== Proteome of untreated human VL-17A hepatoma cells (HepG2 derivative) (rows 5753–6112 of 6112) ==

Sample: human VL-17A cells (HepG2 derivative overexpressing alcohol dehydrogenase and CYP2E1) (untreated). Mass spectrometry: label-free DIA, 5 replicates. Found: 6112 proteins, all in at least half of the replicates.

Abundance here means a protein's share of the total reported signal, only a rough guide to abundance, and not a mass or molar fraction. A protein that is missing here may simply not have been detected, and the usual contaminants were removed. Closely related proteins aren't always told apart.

BLOC-2 complex member HPS5 (HPS5): 3.2 ppm; Protein S100-A16 (S100A16): 3.2 ppm; PDZ domain-containing protein 8 (PDZD8): 3.2 ppm; Integrator complex subunit 8 (INTS8): 3.2 ppm; Desmocollin-2 (DSC2): 3.2 ppm; E3 ubiquitin-protein ligase NRDP1 (RNF41): 3.2 ppm; Nuclear receptor-binding protein (NRBP1): 3.2 ppm; Glycogen synthase kinase-3 alpha (GSK3A): 3.2 ppm; Proteinase-activated receptor 2 (F2RL1): 3.2 ppm; Endogenous retrovirus group K member 113 Pol protein (HERVK_113): 3.2 ppm.
von Hippel-Lindau disease tumor suppressor (VHL): 3.2 ppm; PH domain leucine-rich repeat-containing protein phosphatase 1 (PHLPP1): 3.2 ppm; DNA excision repair protein ERCC-5 (ERCC5): 3.1 ppm; Periaxin (PRX): 3.1 ppm; AT-rich interactive domain-containing protein 4B (ARID4B): 3.1 ppm; Zinc finger CCCH domain-containing protein 8 (ZC3H8): 3.1 ppm, detected in 4 of 5; Mitochondrial fission regulator 1 (MTFR1): 3.1 ppm; Transmembrane channel-like protein 7 (TMC7): 3.1 ppm, detected in 3 of 5; Lysine-specific demethylase 4B (KDM4B): 3.1 ppm; SH3 domain-binding protein 5-like (SH3BP5L): 3.1 ppm.
Phospholipase DDHD1 (DDHD1): 3.1 ppm; Teneurin-2 (TENM2): 3.1 ppm, detected in 4 of 5; Anaphase-promoting complex subunit 5 (ANAPC5): 3.1 ppm; Transcription factor Sp2 (SP2): 3.1 ppm; Phostensin (PPP1R18): 3.1 ppm; Band 4.1-like protein 3 (EPB41L3): 3.1 ppm; Glu-AdT subunit C (H0YIV9): 3.1 ppm; Zinc finger protein Rlf (RLF): 3.1 ppm; Spermatogenesis-defective protein 39 homolog (VIPAS39): 3 ppm; RecQ-mediated genome instability protein 1 (RMI1): 3 ppm.
Kelch domain-containing protein 4 (KLHDC4): 3 ppm; SCL-interrupting locus protein (STIL): 3 ppm; RNA-binding motif protein, X-linked 2 (RBMX2): 3 ppm; Zinc finger MYM-type protein 2 (ZMYM2): 3 ppm; Serine/threonine-protein kinase SMG1 (SMG1): 3 ppm; Phosphatidylinositol-3,5-bisphosphate 3-phosphatase MTMR6 (MTMR6): 3 ppm; SH2 domain-containing protein 4A (SH2D4A): 3 ppm; Protein SREK1IP1 (SREK1IP1): 3 ppm; RNA-binding protein 47 (RBM47): 3 ppm; Zinc finger and BTB domain-containing protein 11 (ZBTB11): 3 ppm.
Spindle and kinetochore-associated protein 2 (SKA2): 2.9 ppm; NTF2-related export protein 2 (NXT2/NXT1): 2.9 ppm; E3 ubiquitin-protein ligase TTC3 (TTC3): 2.9 ppm; Peroxisomal membrane protein PEX16 (PEX16): 2.9 ppm; Huntingtin (HTT): 2.9 ppm; S phase cyclin A-associated protein in the endoplasmic reticulum (SCAPER): 2.9 ppm; Importin-13 (IPO13): 2.9 ppm; Transcription factor JunB (JUNB): 2.9 ppm; Gamma-synuclein (SNCG): 2.9 ppm; Ataxin-1 (ATXN1): 2.9 ppm.
Transmembrane protein 87B (TMEM87B): 2.9 ppm; Lysine-specific demethylase RSBN1L (RSBN1L): 2.9 ppm; Glucocorticoid modulatory element-binding protein 1 (GMEB1): 2.8 ppm; AN1-type zinc finger protein 5 (ZFAND5): 2.8 ppm; Zinc finger protein Pegasus (IKZF5): 2.8 ppm; E3 ubiquitin-protein ligase CHFR (CHFR): 2.8 ppm; Cell cycle progression protein 1 (CCPG1): 2.8 ppm; Protein phosphatase Slingshot homolog 2 (SSH2): 2.8 ppm; Semaphorin-4C (SEMA4C): 2.8 ppm; BTB/POZ domain-containing adapter for CUL3-mediated RhoA degradation protein 3 (KCTD10): 2.8 ppm.
Motile sperm domain-containing protein 2 (MOSPD2): 2.8 ppm; Breast cancer type 2 susceptibility protein (BRCA2): 2.8 ppm; Protein regulator of cytokinesis 1 (PRC1): 2.8 ppm; Renin receptor (ATP6AP2): 2.8 ppm; 52 kDa repressor of the inhibitor of the protein kinase (THAP12): 2.8 ppm; Microtubule-associated serine/threonine-protein kinase 3 (MAST3): 2.8 ppm, detected in 3 of 5; Transcription factor IIIB 90 kDa subunit (BRF1): 2.7 ppm; Acyl carrier protein, mitochondrial (NDUFAB1): 2.7 ppm; Protein PET100 homolog, mitochondrial (PET100): 2.7 ppm; Protein furry homolog-like (FRYL): 2.7 ppm.
Solute carrier family 12 member 7 (SLC12A7): 2.7 ppm; RB1-inducible coiled-coil protein 1 (RB1CC1): 2.7 ppm; FAD-dependent oxidoreductase domain-containing protein 2 (FOXRED2): 2.7 ppm, detected in 4 of 5; Protein NEDD1 (NEDD1): 2.7 ppm; Electron transfer flavoprotein regulatory factor 1 (ETFRF1): 2.7 ppm; Zinc finger protein 496 (ZNF496): 2.7 ppm, detected in 4 of 5; Metallothionein-1F (MT1F): 2.7 ppm; RANBP2-like and GRIP domain-containing protein 5/6 (RGPD5): 2.6 ppm; Complex I assembly factor TMEM126B, mitochondrial (TMEM126B): 2.6 ppm; Zinc finger protein 691 (ZNF691): 2.6 ppm.
Protein-tyrosine sulfotransferase 1 (TPST1): 2.6 ppm; Arf-GAP with coiled-coil, ANK repeat and PH domain-containing protein 3 (ACAP3): 2.6 ppm; Protein VCF1 (VCF1): 2.6 ppm; CLK4-associating serine/arginine rich protein (CLASRP): 2.6 ppm; Peroxisomal ATPase PEX1 (PEX1): 2.6 ppm; Sestrin-2 (SESN2): 2.6 ppm; Aryl hydrocarbon receptor nuclear translocator (ARNT): 2.6 ppm; Ubiquitin-associated and SH3 domain-containing protein B (UBASH3B): 2.5 ppm; Histone deacetylase 7 (HDAC7): 2.5 ppm; Peroxisomal leader peptide-processing protease (TYSND1): 2.5 ppm.
Transcription factor RFX3 (RFX3): 2.5 ppm; Cytochrome c oxidase copper chaperone (COX17): 2.5 ppm; Zinc finger C3H1 domain-containing protein (ZFC3H1): 2.5 ppm; Cysteine-rich motor neuron 1 protein (CRIM1): 2.5 ppm, detected in 4 of 5; AN1-type zinc finger protein 2A (ZFAND2A): 2.5 ppm, detected in 3 of 5; Mitochondrial fission 1 protein (FIS1): 2.5 ppm; Cytochrome P450 2J2 (CYP2J2): 2.5 ppm, detected in 3 of 5; Death-associated protein kinase 1 (DAPK1): 2.5 ppm, detected in 4 of 5; Serine/threonine-protein phosphatase 4 catalytic subunit (PPP4C): 2.5 ppm; Thymidine kinase 2, mitochondrial (TK2): 2.5 ppm.
Cellular tumor antigen p53 (TP53): 2.4 ppm; UDP-N-acetylglucosamine transferase subunit ALG13 (ALG13): 2.4 ppm; Adhesion G-protein coupled receptor G1 (ADGRG1): 2.4 ppm, detected in 3 of 5; Tumor necrosis factor alpha-induced protein 8 (TNFAIP8): 2.4 ppm; Leukemia inhibitory factor receptor (LIFR): 2.4 ppm; tRNA (adenine(58)-N(1))-methyltransferase, mitochondrial (TRMT61B): 2.4 ppm; Zinc finger protein 808 (ZNF808): 2.4 ppm; Receptor-interacting serine/threonine-protein kinase 4 (RIPK4): 2.4 ppm; Pleckstrin homology domain-containing family A member 3 (PLEKHA3): 2.4 ppm, detected in 4 of 5; ProSAAS (PCSK1N): 2.4 ppm.
Menin (MEN1): 2.3 ppm, detected in 4 of 5; Multiple PDZ domain protein (MPDZ): 2.3 ppm; Sterol regulatory element-binding protein 2 (SREBF2): 2.3 ppm; Cytosolic endo-beta-N-acetylglucosaminidase (ENGASE): 2.3 ppm; E3 ubiquitin-protein ligase RNF146 (RNF146): 2.3 ppm, detected in 3 of 5; Dystrobrevin beta (DTNB): 2.3 ppm; GRB10-interacting GYF protein 1 (GIGYF1): 2.3 ppm; Glutathione S-transferase A3 (GSTA3): 2.3 ppm; Protein-lysine N-methyltransferase SMYD4 (SMYD4): 2.3 ppm; Fanconi anemia group A protein (FANCA): 2.3 ppm.
CDK2-associated and cullin domain-containing protein 1 (CACUL1): 2.3 ppm; Wee1-like protein kinase (WEE1): 2.3 ppm; Integrator complex subunit 2 (INTS2): 2.3 ppm, detected in 3 of 5; Translation initiation factor eIF2B subunit alpha (EIF2B1): 2.3 ppm; Proteasome subunit beta type-10 (PSMB10): 2.3 ppm; tRNA (cytidine(32)/guanosine(34)-2'-O)-methyltransferase (FTSJ1): 2.2 ppm; Piezo-type mechanosensitive ion channel component 2 (PIEZO2): 2.2 ppm; Ubiquitin-conjugating enzyme E2 C (UBE2C): 2.2 ppm; Ubiquitin-conjugating enzyme E2 D2 (UBE2D2): 2.2 ppm; Zinc finger protein 629 (ZNF629): 2.2 ppm, detected in 4 of 5.
NAD-dependent protein deacetylase sirtuin-1 (SIRT1): 2.2 ppm; Mixed lineage kinase domain-like protein (MLKL): 2.2 ppm; Dynein regulatory complex subunit 4 (GAS8): 2.2 ppm, detected in 3 of 5; EKC/KEOPS complex subunit LAGE3 (LAGE3): 2.2 ppm; Non-histone chromosomal protein HMG-14 (HMGN1): 2.1 ppm; Serine/threonine-protein phosphatase 6 regulatory subunit 1 (PPP6R1): 2.1 ppm; Transmembrane protein 126A (TMEM126A): 2.1 ppm; Protein WWC2 (WWC2): 2.1 ppm; Metaxin-3 (MTX3): 2.1 ppm; Zinc finger protein 574 (ZNF574): 2.1 ppm.
Cyclic AMP-dependent transcription factor ATF-1 (ATF1): 2.1 ppm; Serine/threonine-protein kinase Nek1 (NEK1): 2 ppm; Ras-related protein Rap-2a (RAP2A): 2 ppm, detected in 4 of 5; Trophoblast glycoprotein (TPBG): 2 ppm; Group XIIB secretory phospholipase A2-like protein (PLA2G12B): 2 ppm; Mothers against decapentaplegic homolog 5 (SMAD5): 2 ppm; Sodium-dependent phosphate transporter 2 (SLC20A2): 2 ppm; Large ribosomal subunit protein bL36m (MRPL36): 2 ppm; Protein jagunal homolog 1 (JAGN1): 2 ppm; Angiomotin-like protein 2 (AMOTL2): 2 ppm.
Partitioning defective 6 homolog gamma (PARD6G): 2 ppm; Endosome-associated-trafficking regulator 1 (ENTR1): 2 ppm; Caspase recruitment domain-containing protein 9 (CARD9): 1.9 ppm; Microtubule-associated serine/threonine-protein kinase 2 (MAST2): 1.9 ppm, detected in 4 of 5; Zinc finger protein 655 (ZNF655): 1.9 ppm; ADP-dependent glucokinase (ADPGK): 1.9 ppm; Zinc finger protein 182 (ZNF182): 1.9 ppm; Sorting nexin-29 (SNX29): 1.9 ppm; Torsin-1A-interacting protein 2 (TOR1AIP2): 1.9 ppm; Alpha-crystallin A chain (CRYAA): 1.9 ppm.
E3 ubiquitin-protein ligase makorin-3 (MKRN3): 1.9 ppm; Uncharacterized protein C9orf40 (C9orf40): 1.9 ppm, detected in 4 of 5; Mitochondrial import inner membrane translocase subunit Tim21 (TIMM21): 1.9 ppm, detected in 4 of 5; Zinc finger MIZ domain-containing protein 1 (ZMIZ1): 1.9 ppm; Serine/threonine-protein kinase RIO2 (RIOK2): 1.9 ppm; Zinc finger protein 672 (ZNF672): 1.9 ppm; Cyclic AMP-dependent transcription factor ATF-3 (ATF3): 1.8 ppm, detected in 4 of 5; Nucleolar protein 12 (NOL12): 1.8 ppm; Asialoglycoprotein receptor 2 (ASGR2): 1.8 ppm; Metallothionein-1A (MT1A): 1.8 ppm.
Serine dehydratase-like (SDSL): 1.8 ppm, detected in 4 of 5; PCI domain-containing protein 2 (PCID2): 1.8 ppm; Vitamin K-dependent protein C (PROC): 1.8 ppm, detected in 4 of 5; Death domain-containing protein CRADD (CRADD): 1.8 ppm; CD48 antigen (CD48): 1.8 ppm; COMM domain-containing protein 5 (COMMD5): 1.8 ppm, detected in 4 of 5; Presenilin-1 (PSEN1): 1.8 ppm; Pleckstrin homology domain-containing family B member 2 (PLEKHB2): 1.7 ppm, detected in 4 of 5; Proline-rich protein 11 (PRR11): 1.7 ppm; Cx9C motif-containing protein 4 (CMC4): 1.7 ppm.
Bcl-2-binding component 3, isoforms 1/2 (BBC3): 1.7 ppm; Ras-specific guanine nucleotide-releasing factor RalGPS2 (RALGPS2): 1.7 ppm; Frizzled-6 (FZD6): 1.7 ppm, detected in 3 of 5; Mastermind-like protein 2 (MAML2): 1.7 ppm, detected in 4 of 5; Translocating chain-associated membrane protein 1 (TRAM1): 1.7 ppm; Zinc finger protein 605 (ZNF605): 1.6 ppm; Syndecan-1 (SDC1): 1.6 ppm; Protein transport protein Sec23B (SEC23B): 1.6 ppm; TOX high mobility group box family member 3 (TOX3): 1.6 ppm; Histone acetyltransferase KAT7 (KAT7): 1.6 ppm.
BAG family molecular chaperone regulator 1 (BAG1): 1.6 ppm; R3H domain-containing protein 4 (R3HDM4): 1.6 ppm; Origin recognition complex subunit 3 (ORC3): 1.6 ppm; Zinc finger protein with KRAB and SCAN domains 8 (ZKSCAN8): 1.6 ppm; Protein ecdysoneless homolog (ECD): 1.6 ppm; Cilia- and flagella-associated protein 99 (CFAP99): 1.6 ppm; Band 4.1-like protein 4B (EPB41L4B): 1.6 ppm, detected in 4 of 5; Conserved oligomeric Golgi complex subunit 7 (COG7): 1.6 ppm; Zinc finger protein 609 (ZNF609): 1.6 ppm; Tissue alpha-L-fucosidase (FUCA1): 1.6 ppm, detected in 4 of 5.
Zinc finger protein 267 (ZNF267): 1.6 ppm; Membrane-associated tyrosine- and threonine-specific cdc2-inhibitory kinase (PKMYT1): 1.6 ppm; BTB/POZ domain-containing protein KCTD5 (KCTD5): 1.6 ppm; Bridge-like lipid transfer protein family member 3B (BLTP3B): 1.6 ppm; Ubiquitin domain-containing protein 2 (UBTD2): 1.6 ppm; F-box-like/WD repeat-containing protein TBL1XR1 (TBL1XR1): 1.6 ppm, detected in 4 of 5; WD repeat-containing protein 20 (WDR20): 1.6 ppm; Golgin-45 (BLZF1): 1.5 ppm; rRNA N(6)-adenosine-methyltransferase METTL5 (METTL5): 1.5 ppm; Transcription termination factor 3, mitochondrial (MTERF3): 1.5 ppm.
Krueppel-like factor 3 (KLF3/KLF12): 1.5 ppm, detected in 4 of 5; Suppressor of IKBKE 1 (SIKE1): 1.5 ppm, detected in 4 of 5; F-box only protein 38 (FBXO38): 1.5 ppm; AP-4 complex accessory subunit Tepsin (TEPSIN): 1.5 ppm; Zinc finger protein 62 homolog (ZFP62): 1.5 ppm; Muscleblind-like protein 2 (MBNL2): 1.5 ppm; Protein KIBRA (WWC1): 1.5 ppm; Breast cancer anti-estrogen resistance protein 3 (BCAR3): 1.5 ppm; TELO2-interacting protein 1 homolog (TTI1): 1.5 ppm; Profilin-3 (PFN3): 1.5 ppm, detected in 4 of 5.
ADP-ribosylation factor 6 (ARF6): 1.5 ppm; Protein S100-A10 (S100A10): 1.5 ppm, detected in 4 of 5; Disco-interacting protein 2 homolog A (DIP2A): 1.5 ppm; Cytochrome c oxidase assembly factor 4 homolog, mitochondrial (COA4): 1.4 ppm; Ankyrin repeat and SAM domain-containing protein 4B (ANKS4B): 1.4 ppm; Zinc finger protein 330 (ZNF330): 1.4 ppm; Angiogenic factor with G patch and FHA domains 1 (AGGF1): 1.4 ppm; SPARC-related modular calcium-binding protein 1 (SMOC1): 1.4 ppm; Sentrin-specific protease 6 (SENP6): 1.4 ppm; Histone acetyltransferase KAT5 (KAT5): 1.4 ppm.
tRNA:m(4)X modification enzyme TRM13 homolog (TRMT13): 1.4 ppm; General transcription factor IIH subunit 3 (GTF2H3): 1.4 ppm, detected in 3 of 5; Protein C3orf33 (C3orf33): 1.4 ppm, detected in 4 of 5; CCR4-NOT transcription complex subunit 11 (CNOT11): 1.4 ppm; Serine/threonine-protein kinase WNK4 (WNK4): 1.3 ppm; Very-long-chain (3R)-3-hydroxyacyl-CoA dehydratase 2 (HACD2): 1.3 ppm; Costars family protein ABRACL (ABRACL): 1.3 ppm; Cell cycle checkpoint control protein RAD9A (RAD9A): 1.3 ppm; Cell division control protein 45 homolog (CDC45): 1.3 ppm, detected in 3 of 5; Interleukin-1 receptor accessory protein (IL1RAP): 1.3 ppm.
Guanine nucleotide-binding protein G(I)/G(S)/G(O) subunit gamma-12 (GNG12): 1.3 ppm; Erythroid differentiation-related factor 1 (EDRF1): 1.3 ppm; HMG domain-containing protein 4 (HMGXB4): 1.3 ppm; Adenosylhomocysteinase 3 (AHCYL2): 1.3 ppm; BTB/POZ domain-containing protein KCTD9 (KCTD9): 1.3 ppm; Mitochondrial inner membrane protein Mpv17 (MPV17): 1.3 ppm, detected in 3 of 5; Capping protein, Arp2/3 and myosin-I linker protein 2 (CARMIL2): 1.2 ppm; Neuropilin-1 (NRP1): 1.2 ppm; Phosphatidylglycerophosphatase and protein-tyrosine phosphatase 1 (PTPMT1): 1.2 ppm, detected in 4 of 5; Anthrax toxin receptor 1 (ANTXR1): 1.2 ppm.
Glycogenin-2 (GYG2): 1.2 ppm, detected in 4 of 5; Small vasohibin-binding protein (SVBP): 1.2 ppm; Homeobox protein Hox-D4 (HOXD4): 1.2 ppm; Epithelial discoidin domain-containing receptor 1 (DDR1): 1.2 ppm; SIN3-HDAC complex-associated factor (SINHCAF): 1.2 ppm; WD repeat- and FYVE domain-containing protein 4 (WDFY4): 1.2 ppm; MAP kinase-interacting serine/threonine-protein kinase 1 (MKNK1): 1.2 ppm; TPR and ankyrin repeat-containing protein 1 (TRANK1): 1.2 ppm, detected in 4 of 5; Nck-associated protein 5-like (NCKAP5L): 1.2 ppm; Bromo adjacent homology domain-containing 1 protein (BAHD1): 1.2 ppm, detected in 4 of 5.
cAMP-dependent protein kinase catalytic subunit beta (PRKACB): 1.2 ppm; Cytosolic 10-formyltetrahydrofolate dehydrogenase (ALDH1L1): 1.2 ppm; Sterile alpha motif domain-containing protein 12 (SAMD12): 1.2 ppm, detected in 3 of 5; Zinc finger and BTB domain-containing protein 7B (ZBTB7B): 1.2 ppm; Protein CLEC16A (CLEC16A): 1.1 ppm; Centriolin (CNTRL): 1.1 ppm; Single-strand selective monofunctional uracil DNA glycosylase (SMUG1): 1.1 ppm; Mediator of RNA polymerase II transcription subunit 28 (MED28): 1.1 ppm; Ras-related protein Rab-6D (RAB6D/RAB6C): 1.1 ppm; PHD finger protein 21A (PHF21A): 1.1 ppm.
WASH complex subunit 2C (WASHC2C): 1.1 ppm; Sodium-coupled neutral amino acid symporter 2 (SLC38A2): 1.1 ppm; Ubiquitin thioesterase OTU1 (YOD1): 1.1 ppm; Forkhead box protein P4 (FOXP4): 1.1 ppm; Telomeric repeat-binding factor 1 (TERF1): 1.1 ppm, detected in 4 of 5; Tetratricopeptide repeat protein 33 (TTC33): 1.1 ppm; Nucleic acid dioxygenase ALKBH1 (ALKBH1): 1 ppm; DNA dC->dU-editing enzyme APOBEC-3A (APOBEC3A/APOBEC3B): 1 ppm; Uncharacterized protein NKAPD1 (NKAPD1): 1 ppm; Phospholipid-transporting ATPase IH (ATP11A): 1 ppm.
UPF0547 protein C16orf87 (C16orf87): 1 ppm; Serine/arginine-rich splicing factor 8 (SRSF8): 1 ppm; Protein AF-10 (MLLT10): 0.98 ppm; Diphosphoinositol polyphosphate phosphohydrolase 1 (NUDT3): 0.95 ppm, detected in 4 of 5; IQ calmodulin-binding motif-containing protein 1 (IQCB1): 0.94 ppm; DNA-binding protein SATB2 (SATB2): 0.94 ppm, detected in 4 of 5; Speckle targeted PIP5K1A-regulated poly(A) polymerase (TUT1): 0.93 ppm; Tsukushi (TSKU): 0.92 ppm; Retinoic acid receptor RXR-beta (RXRB): 0.92 ppm; E3 ubiquitin-protein ligase TRIM11 (TRIM11): 0.91 ppm.
High mobility group nucleosome-binding domain-containing protein 3 (HMGN3): 0.88 ppm; Tyrosine-protein phosphatase non-receptor type substrate 1 (SIRPA): 0.86 ppm, detected in 3 of 5; Beta-chimaerin (CHN2): 0.86 ppm, detected in 4 of 5; Polyamine-transporting ATPase 13A2 (ATP13A2): 0.85 ppm; HEAT repeat-containing protein 5B (HEATR5B): 0.84 ppm; D-aminoacyl-tRNA deacylase 2 (DTD2): 0.84 ppm; Amyloid beta A4 precursor protein-binding family B member 1-interacting protein (APBB1IP): 0.84 ppm, detected in 3 of 5; Ubiquitin carboxyl-terminal hydrolase 25 (USP25): 0.83 ppm; Ribonuclease 3 (DROSHA): 0.82 ppm; Protein virilizer homolog (VIRMA): 0.82 ppm.
RING1 and YY1-binding protein (RYBP): 0.82 ppm; Nuclear body protein SP140-like protein (SP140L): 0.81 ppm; Zinc finger CCCH domain-containing protein 3 (ZC3H3): 0.8 ppm; High mobility group nucleosome-binding domain-containing protein 4 (HMGN4): 0.79 ppm; Origin recognition complex subunit 4 (ORC4): 0.77 ppm; Ras and Rab interactor-like protein (RINL): 0.77 ppm; HIG1 domain family member 2A, mitochondrial (HIGD2A): 0.77 ppm, detected in 4 of 5; Clathrin heavy chain 2 (CLTCL1): 0.74 ppm; Transcription factor 12 (TCF12): 0.74 ppm; Volume-regulated anion channel subunit LRRC8E (LRRC8E): 0.73 ppm.
Sodium/hydrogen exchanger 1 (SLC9A1): 0.72 ppm; Carnosine N-methyltransferase (CARNMT1): 0.72 ppm; Receptor expression-enhancing protein 2 (REEP2): 0.71 ppm; Spectrin beta chain, non-erythrocytic 2 (SPTBN2): 0.71 ppm; ATPase family AAA domain-containing protein 2B (ATAD2B): 0.71 ppm; Golgin subfamily A member 7 (GOLGA7): 0.7 ppm; Zinc finger protein 276 (ZNF276): 0.69 ppm; MAP/microtubule affinity-regulating kinase 3 (MARK3): 0.68 ppm; BRCA1-associated protein (BRAP): 0.68 ppm; Arf-GAP with SH3 domain, ANK repeat and PH domain-containing protein 2 (ASAP2): 0.67 ppm.
Transmembrane emp24 domain-containing protein 2 (TMED2): 0.66 ppm; SOSS complex subunit B1 (NABP2): 0.62 ppm; Tumor necrosis factor receptor superfamily member 6 (FAS): 0.62 ppm; Cyclin-L1 (CCNL1): 0.6 ppm; Ubiquitin carboxyl-terminal hydrolase MINDY-3 (MINDY3): 0.59 ppm, detected in 4 of 5; Checkpoint protein HUS1 (HUS1): 0.57 ppm; Zinc finger protein 585A (ZNF585A): 0.57 ppm, detected in 3 of 5; Ubinuclein-1 (UBN1): 0.57 ppm; Translocating chain-associated membrane protein 2 (TRAM2): 0.57 ppm; Centrosome-associated protein CEP250 (CEP250): 0.55 ppm.
Syntaxin-binding protein 5 (STXBP5): 0.55 ppm; Dickkopf-related protein 1 (DKK1): 0.54 ppm; Junction-mediating and -regulatory protein (JMY): 0.53 ppm, detected in 4 of 5; Harmonin (USH1C): 0.53 ppm; Zinc finger protein 581 (ZNF581): 0.51 ppm; Solute carrier family 12 member 6 (SLC12A6): 0.51 ppm; Axonemal dynein light chain domain-containing protein 1 (AXDND1): 0.49 ppm, detected in 3 of 5; Transcription factor Sp3 (SP3): 0.49 ppm; Sodium-coupled neutral amino acid symporter 1 (SLC38A1): 0.45 ppm; Zinc finger protein 805 (ZNF805): 0.44 ppm, detected in 3 of 5.
Threonylcarbamoyladenosine tRNA methylthiotransferase (CDKAL1): 0.43 ppm; CCAAT/enhancer-binding protein gamma (CEBPG): 0.41 ppm; Immortalization up-regulated protein (IMUP): 0.36 ppm, detected in 4 of 5; Zinc finger FYVE domain-containing protein 26 (ZFYVE26): 0.34 ppm; Secretory carrier-associated membrane protein 1 (SCAMP1): 0.33 ppm, detected in 4 of 5; MOB kinase activator 2 (MOB2): 0.32 ppm; Centromere protein H (CENPH): 0.29 ppm; Neutral amino acid transporter A (SLC1A4): 0.28 ppm, detected in 3 of 5; Ninjurin-1 (NINJ1): 0.26 ppm, detected in 4 of 5; Phosphatidate cytidylyltransferase 2 (CDS2): 0.25 ppm, detected in 4 of 5.
Tuftelin (TUFT1): 0.24 ppm, detected in 4 of 5; Trans-Golgi network integral membrane protein 2 (TGOLN2): 0.23 ppm, detected in 3 of 5; Superkiller complex protein 2 (SKIC2): 0.23 ppm; Calcium-responsive transactivator (SS18L1): 0.23 ppm, detected in 3 of 5; Disks large homolog 4 (DLG4): 0.21 ppm, detected in 3 of 5; Melanoma-associated antigen 12 (MAGEA12): 0.21 ppm; Dual specificity protein kinase CLK1 (CLK1): 0.19 ppm; Pentatricopeptide repeat-containing protein 2, mitochondrial (PTCD2): 0.14 ppm, detected in 3 of 5; Inhibitor of nuclear factor kappa-B kinase subunit alpha (CHUK): 0.11 ppm, detected in 3 of 5; Forkhead box protein J3 (FOXJ3): 0.075 ppm, detected in 3 of 5.